# Zymomonas mobilis ZMO1319 Tetratricopeptide repeat protein

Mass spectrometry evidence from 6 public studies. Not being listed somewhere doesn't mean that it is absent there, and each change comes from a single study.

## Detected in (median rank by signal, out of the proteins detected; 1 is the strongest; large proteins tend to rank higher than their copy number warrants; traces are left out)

cultured cells: rank 860 of 1600 (5 studies, 760 to 1000)

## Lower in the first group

cellobiose-adapted growth vs glucose growth — extracellular fraction (culture supernatant) of Zymomonas mobilis ZM4 expressing Caulobacter crescentus glycosyl hydrolase GH3 — 1.9× (n=3)
sucrose-adapted growth vs glucose growth — extracellular fraction (culture supernatant) of Zymomonas mobilis ZM4 expressing Caulobacter crescentus glycosyl hydrolase GH3 — 1.5× (n=3)